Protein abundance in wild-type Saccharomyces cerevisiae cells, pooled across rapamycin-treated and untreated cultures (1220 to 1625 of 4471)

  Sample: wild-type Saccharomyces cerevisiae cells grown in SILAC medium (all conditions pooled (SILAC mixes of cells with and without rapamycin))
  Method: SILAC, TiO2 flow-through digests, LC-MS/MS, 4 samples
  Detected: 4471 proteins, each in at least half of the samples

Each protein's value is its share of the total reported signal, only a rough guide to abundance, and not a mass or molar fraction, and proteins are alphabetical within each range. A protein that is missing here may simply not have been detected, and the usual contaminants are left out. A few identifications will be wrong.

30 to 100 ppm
ABD1 (mRNA cap guanine-N(7) methyltransferase); ACP1 (Acyl carrier protein, mitochondrial); ADD66 (Proteasome assembly chaperone 2); ADE8 (Phosphoribosylglycinamide formyltransferase); ADH5 (Alcohol dehydrogenase 5); AFG3 (Mitochondrial inner membrane m-AAA protease component YTA10); AGE2 (ADP-ribosylation factor GTPase-activating protein effector protein 2); AHC2 (ADA histone acetyltransferase complex component 2); AIM6 (Altered inheritance of mitochondria protein 6); AKL1 (Serine/threonine-protein kinase AKL1); AKR1 (Palmitoyltransferase AKR1); ALG9 (Alpha-1,2-mannosyltransferase ALG9); AMS1 (Alpha-mannosidase); AOS1 (DNA damage tolerance protein RHC31); APL6 (AP-3 complex subunit beta).
APM3 (AP-3 complex subunit mu); APN1 (Apurinic-apyrimidinic endonuclease 1); ARG8 (Acetylornithine aminotransferase, mitochondrial); ARO9 (Aromatic amino acid aminotransferase 2); ARP4 (Actin-related protein 4); ARP7 (Actin-related protein 7); ARP8 (Actin-like protein ARP8); ARP9 (Actin-like protein ARP9); ASK10 (Activator of SKN7 protein 10); ATP14 (ATP synthase subunit H, mitochondrial); BAR1 (Barrierpepsin); BDF1 (Bromodomain-containing factor 1); BNI1 (Protein BNI1); BOI2 (BEM1-interacting protein 2); BPL1 (Biotin--protein ligase).
BRE1 (E3 ubiquitin-protein ligase BRE1); BRE5 (UBP3-associated protein BRE5); BUD13 (Pre-mRNA-splicing factor CWC26); BUD4 (Bud site selection protein 4); CAB2 (Phosphopantothenate--cysteine ligase CAB2); CAF16 (CCR4-associated factor 16); CAF20 (Cap-associated protein CAF20); CBC2 (Nuclear cap-binding protein subunit 2); CBF1 (Centromere-binding protein 1); CCA1 (CCA tRNA nucleotidyltransferase, mitochondrial); CDC34 (Ubiquitin-conjugating enzyme E2-34 kDa); CDC5 (Cell cycle serine/threonine-protein kinase CDC5/MSD2); CDC55 (Protein phosphatase PP2A regulatory subunit B); CET1 (mRNA-capping enzyme subunit beta); CEX1 (Cytoplasmic export protein 1).
CHO1 (CDP-diacylglycerol--serine O-phosphatidyltransferase); CIR2 (Probable electron transfer flavoprotein-ubiquinone oxidoreductase, mitochondrial); CKA1 (Casein kinase II subunit alpha); CKI1 (Choline kinase); CMK2 (Calcium/calmodulin-dependent protein kinase II); CMP2 (Serine/threonine-protein phosphatase 2B catalytic subunit A2); COQ5 (2-methoxy-6-polyprenyl-1,4-benzoquinol methylase, mitochondrial); COX12 (Cytochrome c oxidase subunit 12, mitochondrial); COX2 (Cytochrome c oxidase subunit 2); COX9 (Cytochrome c oxidase subunit 9, mitochondrial); COY1 (Protein CASP); CTF4 (DNA polymerase alpha-binding protein); CTS1 (Endochitinase); CYC1 (Cytochrome c isoform 1); DAP2 (Dipeptidyl aminopeptidase B).
DBP6 (ATP-dependent RNA helicase DBP6); DBP8 (ATP-dependent RNA helicase DBP8); DCP1 (mRNA-decapping enzyme subunit 1); DID4 (DOA4-independent degradation protein 4); DJP1 (DnaJ-like protein 1); DLD1 (D-lactate dehydrogenase [cytochrome] 1, mitochondrial); DLD2 (D-2-hydroxyglutarate--pyruvate transhydrogenase DLD2); DOA1 (Protein DOA1); DOG2 (2-deoxyglucose-6-phosphate phosphatase 2); DOP1 (Protein DOP1); DOT5 (Peroxiredoxin DOT5); DPH1 (2-(3-amino-3-carboxypropyl)histidine synthase subunit 1); DPH5 (Diphthine methyl ester synthase); DRE2 (Fe-S cluster assembly protein DRE2); DRS2 (Phospholipid-transporting ATPase DRS2).
DSE4 (Glucan endo-1,3-beta-D-glucosidase 1); DSL1 (Protein transport protein DSL1); DTD1 (D-aminoacyl-tRNA deacylase); DUG2 (Probable di- and tripeptidase DUG2); DUS3 (tRNA-dihydrouridine(47) synthase [NAD(P)(+)]); EAP1 (Protein EAP1); EBP2 (rRNA-processing protein EBP2); EFG1 (rRNA-processing protein EFG1); ELO2 (Fatty acid elongase 2); ELO3 (Fatty acid elongase 3); EMC2 (ER membrane protein complex subunit 2); ENP2 (Ribosome biogenesis protein ENP2); ENT2 (Epsin-2); ERG27 (3-keto-steroid reductase ERG27); ERG3 (Delta(7)-sterol 5(6)-desaturase ERG3).
ERO1 (Endoplasmic oxidoreductin-1); ERV29 (ER-derived vesicles protein ERV29); FAA2 (Long-chain-fatty-acid--CoA ligase 2); FAT1 (Very long-chain fatty acid transport protein); FOL1 (Folic acid synthesis protein FOL1); FSH3 (Family of serine hydrolases 3); FTR1 (Plasma membrane iron permease); FZO1 (Mitofusin FZO1); GAD1 (Glutamate decarboxylase); GAS3 (Probable 1,3-beta-glucanosyltransferase GAS3); GCD1 (Translation initiation factor eIF2B subunit gamma); GCD14 (tRNA (adenine(58)-N(1))-methyltransferase catalytic subunit TRM61); GCD7 (Translation initiation factor eIF2B subunit beta); GCN3 (Translation initiation factor eIF2B subunit alpha); GEA2 (ARF guanine-nucleotide exchange factor 2).
GET4 (Golgi to ER traffic protein 4); GGA1 (ADP-ribosylation factor-binding protein GGA1); GIN4 (Serine/threonine-protein kinase GIN4); GNA1 (Glucosamine 6-phosphate N-acetyltransferase); GON7 (EKC/KEOPS complex subunit GON7); GOS1 (Golgi SNAP receptor complex member 1); GPA1 (Guanine nucleotide-binding protein alpha-1 subunit); GPI16 (GPI transamidase component GPI16); GPX2 (Glutathione peroxidase-like peroxiredoxin 2); GSC2 (1,3-beta-glucan synthase component GSC2); GUP1 (Membrane-bound O-acyltransferase GUP1); GUT2 (Glycerol-3-phosphate dehydrogenase, mitochondrial); GYP5 (GTPase-activating protein GYP5); HBS1 (Elongation factor 1 alpha-like protein); HCM1 (Forkhead transcription factor HCM1).
HEM12 (Uroporphyrinogen decarboxylase); HEM14 (Protoporphyrinogen oxidase); HEM3 (Porphobilinogen deaminase); HHO1 (Histone H1); HIS5 (Histidinol-phosphate aminotransferase); HMG2 (3-hydroxy-3-methylglutaryl-coenzyme A reductase 2); HMT1 (Protein arginine N-methyltransferase 1); HOC1 (Putative glycosyltransferase HOC1); HRK1 (Serine/threonine-protein kinase HRK1); HTZ1 (Histone H2A.Z); HXT1 (Low-affinity glucose transporter HXT1); IGO1 (mRNA stability protein IGO1); IML2 (Inclusion body clearance protein IML2); IMP4 (U3 small nucleolar ribonucleoprotein protein IMP4); INM1 (Inositol monophosphatase 1).
INO80 (Chromatin-remodeling ATPase INO80); IOC3 (ISWI one complex protein 3); IQG1 (Ras GTPase-activating-like protein IQG1); IRA2 (Inhibitory regulator protein IRA2); ISN1 (IMP-specific 5'-nucleotidase 1); ITR1 (Myo-inositol transporter 1); IVY1 (Protein IVY1); KEL3 (Kelch repeat-containing protein 3); KIP3 (Kinesin-like protein KIP3); KTR4 (Probable mannosyltransferase KTR4); LOC1 (60S ribosomal subunit assembly/export protein LOC1); LSM12 (Protein LSM12); LSM3 (LSM complex subunit LSM3); LSO2 (Protein LSO2); LTP1 (Low molecular weight phosphotyrosine protein phosphatase).
MAS1 (Mitochondrial-processing peptidase subunit beta); MAS2 (Mitochondrial-processing peptidase subunit alpha); MCX1 (ATP-dependent clpX-like chaperone, mitochondrial); MCY1 (Putative mitochondrial cysteine synthase); MDH2 (Malate dehydrogenase, cytoplasmic); MDJ1 (DnaJ homolog 1, mitochondrial); MDM20 (N-terminal acetyltransferase B complex subunit MDM20); MET12 (Methylenetetrahydrofolate reductase 1); MET22 (3'(2'),5'-bisphosphate nucleotidase); MEX67 (mRNA export factor MEX67); MGM101 (Mitochondrial genome maintenance protein MGM101); MHF1 (Inner kinetochore subunit MHF1); MHP1 (MAP-homologous protein 1); MKT1 (Post-transcriptional regulator MKT1); MMS2 (Ubiquitin-conjugating enzyme variant MMS2).
MNN1 (Alpha-1,3-mannosyltransferase MNN1); MNN10 (Probable alpha-1,6-mannosyltransferase MNN10); MNP1 (Large ribosomal subunit protein bL12m); MNS1 (Endoplasmic reticulum mannosyl-oligosaccharide 1,2-alpha-mannosidase); MPD2 (Protein disulfide isomerase MPD2); MRN1 (RNA-binding protein MRN1); MRP1 (Small ribosomal subunit protein mS43); MRP4 (Small ribosomal subunit protein uS2m); MRP7 (Large ribosomal subunit protein bL27m); MRPL17 (Large ribosomal subunit protein mL46); MRPL23 (Large ribosomal subunit protein uL13m); MRPL3 (Large ribosomal subunit protein mL44); MRPL35 (Large ribosomal subunit protein mL38); MRPS5 (Small ribosomal subunit protein uS5m); MRS6 (Rab proteins geranylgeranyltransferase component A).
MSC1 (Meiotic sister chromatid recombination protein 1); MSN5 (Protein MSN5); MSS51 (Protein MSS51, mitochondrial); MTD1 (Methylenetetrahydrofolate dehydrogenase [NAD(+)]); MTW1 (Kinetochore-associated protein MTW1); MXR1 (Peptide methionine sulfoxide reductase); MYO1 (Myosin-1); MYO3 (Myosin-3); NAB3 (Nuclear polyadenylated RNA-binding protein 3); NDI1 (Rotenone-insensitive NADH-ubiquinone oxidoreductase, mitochondrial); NMT1 (Glycylpeptide N-tetradecanoyltransferase); NNR2 (ATP-dependent (S)-NAD(P)H-hydrate dehydratase); NNT1 (Protein N-terminal and lysine N-methyltransferase EFM7); NOP16 (Nucleolar protein 16); NOP53 (Ribosome biogenesis protein NOP53).
NOP6 (Nucleolar protein 6); NOP8 (60S ribosome subunit biogenesis protein NOP8); NOT3 (General negative regulator of transcription subunit 3); NOT5 (General negative regulator of transcription subunit 5); NRD1 (Protein NRD1); NSA1 (Ribosome biogenesis protein NSA1); NSA2 (Ribosome biogenesis protein NSA2); NSE1 (Non-structural maintenance of chromosomes element 1); NSG1 (Protein NSG1); NUP1 (Nucleoporin NUP1); NUP145 (Nucleoporin NUP145); NUP192 (Nucleoporin NUP192); NUP60 (Nucleoporin NUP60); NUP82 (Nucleoporin NUP82); NVJ2 (Nucleus-vacuole junction protein 2).
OM45 (Mitochondrial outer membrane protein OM45); OSH6 (Oxysterol-binding protein homolog 6); PAC10 (Prefoldin subunit 3); PAP1 (Poly(A) polymerase); PAT1 (Deadenylation-dependent mRNA-decapping factor PAT1); PBS2 (MAP kinase kinase PBS2); PBY1 (Probable tubulin--tyrosine ligase PBY1); PCC1 (EKC/KEOPS complex subunit PCC1); PEX19 (Peroxisomal membrane protein import receptor PEX19); PFF1 (Vacuolar membrane protease); PGA2 (Processing of GAS1 and ALP protein 2); PGC1 (Phosphatidylglycerol phospholipase C); PHO8 (Repressible alkaline phosphatase); PHO85 (Cyclin-dependent protein kinase PHO85); PHO86 (Inorganic phosphate transporter PHO86).
PHO91 (Low-affinity phosphate transporter PHO91); PIN3 ([PSI+] inducibility protein 3); PIN4 (RNA-binding protein PIN4); PIS1 (CDP-diacylglycerol--inositol 3-phosphatidyltransferase); PKC1 (Protein kinase C-like 1); PLB1 (Lysophospholipase 1); PMU1 (Probable phosphoglycerate mutase PMU1); PNO1 (Pre-rRNA-processing protein PNO1); POL12 (DNA polymerase alpha subunit B); POL2 (DNA polymerase epsilon catalytic subunit A); POS5 (NADH kinase POS5, mitochondrial); PPX1 (Polyphosphatase); PRI1 (DNA primase small subunit); PRP2 (Pre-mRNA-splicing factor ATP-dependent RNA helicase-like protein PRP2); PRP8 (Pre-mRNA-splicing factor 8).
PST1 (Cell wall mannoprotein PST1); PTA1 (Pre-tRNA-processing protein PTA1); PTI1 (Protein PTI1); PTM1 (Membrane protein PTM1); PTR2 (Peptide transporter PTR2); PUF3 (mRNA-binding protein PUF3); PUF4 (Pumilio homology domain family member 4); PUS4 (tRNA pseudouridine synthase 4); PWP2 (Periodic tryptophan protein 2); PXL1 (Paxillin-like protein 1); PYC1 (Pyruvate carboxylase 1); RAD27 (Flap endonuclease 1); RBK1 (Ribokinase); RCF2 (Respiratory supercomplex factor 2, mitochondrial); RCN2 (Regulator of calcineurin 2).
REE1 (Regulation of enolase protein 1); RFC1 (Replication factor C subunit 1); RFC3 (Replication factor C subunit 3); RFC4 (Replication factor C subunit 4); RFS1 (Protein RFS1); RGD2 (Rho-GTPase-activating protein RGD2); RIB1 (GTP cyclohydrolase-2); RIO2 (Serine/threonine-protein kinase RIO2); RIP1 (Cytochrome b-c1 complex subunit Rieske, mitochondrial); RLP7 (Ribosome biogenesis protein RLP7); RMT2 (Protein arginine N-methyltransferase 2); ROK1 (ATP-dependent RNA helicase ROK1); ROT2 (Glucosidase 2 subunit alpha); RPA43 (DNA-directed RNA polymerase I subunit RPA43); RPB10 (DNA-directed RNA polymerases I, II, and III subunit RPABC5).
RPB3 (DNA-directed RNA polymerase II subunit RPB3); RPB4 (DNA-directed RNA polymerase II subunit RPB4); RPB5 (DNA-directed RNA polymerases I, II, and III subunit RPABC1); RPC82 (DNA-directed RNA polymerase III subunit RPC3); RPD3 (Histone deacetylase RPD3); RPF2 (Ribosome biogenesis protein RPF2); RPL26A (Large ribosomal subunit protein uL24A); RPL37B (Large ribosomal subunit protein eL37B); RPL40B/RPL40A/UBI4 (Ubiquitin-ribosomal protein eL40B fusion protein); RRP15 (Ribosomal RNA-processing protein 15); RRP43 (Exosome complex component RRP43); RRP8 (25S rRNA (adenine(645)-N(1))-methyltransferase); RRP9 (Ribosomal RNA-processing protein 9); RSC3 (Chromatin structure-remodeling complex protein RSC3); RSC4 (Chromatin structure-remodeling complex subunit RSC4).
RSC58 (Chromatin structure-remodeling complex protein RSC58); RSC6 (Chromatin structure-remodeling complex protein RSC6); RSM23 (Small ribosomal subunit protein mS29); RSM7 (Small ribosomal subunit protein uS7m); RTF1 (RNA polymerase-associated protein RTF1); RUB1 (NEDD8-like protein RUB1); RUD3 (GRIP domain-containing protein RUD3); SAS10 (Something about silencing protein 10); SCH9 (Serine/threonine-protein kinase SCH9); SDH2 (Succinate dehydrogenase [ubiquinone] iron-sulfur subunit, mitochondrial); SDS24 (Protein SDS24); SEC5 (Exocyst complex component SEC5); SEC66 (Translocation protein SEC66); SER2 (Phosphoserine phosphatase); SER33 (D-3-phosphoglycerate dehydrogenase 2).
SFH1 (Chromatin structure-remodeling complex subunit SFH1); SGM1 (Protein SGM1); SGT1 (Protein SGT1); SKI8 (Antiviral protein SKI8); SLT2 (Mitogen-activated protein kinase SLT2/MPK1); SML1 (Ribonucleotide reductase inhibitor protein SML1); SNF2 (Transcription regulatory protein SNF2); SNF4 (5'-AMP-activated protein kinase subunit gamma); SNL1 (HSP70 co-chaperone SNL1); SNQ2 (Protein SNQ2); SNT1 (Probable DNA-binding protein SNT1); SOF1 (Protein SOF1); SOL2 (6-phosphogluconolactonase-like protein 2); SPB1 (27S pre-rRNA (guanosine(2922)-2'-O)-methyltransferase); SPC3 (Signal peptidase complex subunit 3).
SPT21 (Protein SPT21); SPT7 (SAGA complex subunit SPT7); SQT1 (Ribosome assembly protein SQT1); SSF1 (Ribosome biogenesis protein SSF1); SSH1 (Sec sixty-one protein homolog); SSM4 (ERAD-associated E3 ubiquitin-protein ligase DOA10); SVL3 (Styryl dye vacuolar localization protein 3); SWA2 (Auxilin-like clathrin uncoating factor SWA2); SWD2 (COMPASS component SWD2); SWH1 (Oxysterol-binding protein homolog 1); SWI3 (SWI/SNF complex subunit SWI3); SYH1 (SMY2 homolog 2); TAF12 (SAGA complex/transcription factor TFIID complex subunit TAF12); TAF5 (SAGA complex/transcription factor TFIID complex subunit TAF5); TCD2 (tRNA threonylcarbamoyladenosine dehydratase 2).
TDA3 (Putative oxidoreductase TDA3); TFG1 (Transcription initiation factor IIF subunit alpha); TFS1 (Carboxypeptidase Y inhibitor); TGL1 (Sterol esterase TGL1); THI80 (Thiamine pyrophosphokinase); THO2 (THO complex subunit 2); TIF11 (Eukaryotic translation initiation factor 1A); TIM11 (ATP synthase subunit e, mitochondrial); TIM23 (Mitochondrial import inner membrane translocase subunit TIM23); TIM8 (Mitochondrial import inner membrane translocase subunit TIM8); TIM9 (Mitochondrial import inner membrane translocase subunit TIM9); TIP20 (Protein transport protein TIP20); TMA46 (Translation machinery-associated protein 46); TOM71 (Protein TOM71); TOP1 (DNA topoisomerase 1).
TRL1 (tRNA ligase); TRM732 (tRNA (32-2'-O)-methyltransferase regulator TRM732); TSC13 (Very-long-chain enoyl-CoA reductase); TSR1 (Ribosome biogenesis protein TSR1); TY2B-DR1 (Transposon Ty2-DR1 Gag-Pol polyprotein); TYW1 (S-adenosyl-L-methionine-dependent tRNA 4-demethylwyosine synthase); UBP15 (Ubiquitin carboxyl-terminal hydrolase 15); UBR1 (E3 ubiquitin-protein ligase UBR1); UFD1 (Ubiquitin fusion degradation protein 1); UFD4 (Ubiquitin fusion degradation protein 4); URE2 (Transcriptional regulator URE2); UTH1 (Probable secreted beta-glucosidase UTH1); UTP13 (U3 small nucleolar RNA-associated protein 13); UTP18 (U3 small nucleolar RNA-associated protein 18); UTP21 (U3 small nucleolar RNA-associated protein 21).
UTP25 (U3 small nucleolar RNA-associated protein 25); UTP5 (U3 small nucleolar RNA-associated protein 5); UTP7 (U3 small nucleolar RNA-associated protein 7); UTP8 (U3 small nucleolar RNA-associated protein 8); UTP9 (U3 small nucleolar RNA-associated protein 9); VMA7 (V-type proton ATPase subunit F); VPS16 (Vacuolar protein sorting-associated protein 16); VPS4 (Vacuolar protein sorting-associated protein 4); VPS74 (Vacuolar protein sorting-associated protein 74); VRP1 (Verprolin); VTC1 (Vacuolar transporter chaperone complex subunit 1); VTI1 (t-SNARE VTI1); WHI3 (Protein WHI3); XKS1 (Xylulose kinase); YBR053C (Uncharacterized protein YBR053C).
YBR085C-A (Uncharacterized protein YBR085C-A); YCK1 (Casein kinase I homolog 1); YCR087C-A (UPF0743 protein YCR087C-A); YDL086W (Putative carboxymethylenebutenolidase); YDL144C (Uncharacterized protein YDL144C); YET1 (Endoplasmic reticulum transmembrane protein 1); YET3 (Endoplasmic reticulum transmembrane protein 3); YGL039W (Putative uncharacterized oxidoreductase YGL039W); YGR210C (Uncharacterized GTP-binding protein YGR210C); YIR035C (Uncharacterized oxidoreductase YIR035C); YJR096W (Uncharacterized oxidoreductase YJR096W); YJR142W (Uncharacterized protein YJR142W); YLR118C (Acyl-protein thioesterase 1); YLR361C-A (Uncharacterized protein YLR361C-A); YLR413W (Cell membrane protein YLR413W).
YLR419W (Putative ATP-dependent RNA helicase YLR419W); YME2 (Mitochondrial escape protein 2); YML131W (Uncharacterized membrane protein YML131W); YML6 (Large ribosomal subunit protein uL4m); YMR090W (UPF0659 protein YMR090W); YMR178W (Uncharacterized protein YMR178W); YNR034W-A (Uncharacterized protein YNR034W-A); YOR283W (Broad-specificity phosphatase YOR283W); YPR127W (Putative pyridoxal reductase); YRA2 (RNA annealing protein YRA2); YRB2 (Ran-specific GTPase-activating protein 2); YSA1 (ADP-ribose pyrophosphatase); YTA12 (Mitochondrial inner membrane m-AAA protease component YTA12); YTA7 (ATPase histone chaperone YTA7); YVH1 (Tyrosine-protein phosphatase YVH1).
ZTA1 (Probable quinone oxidoreductase).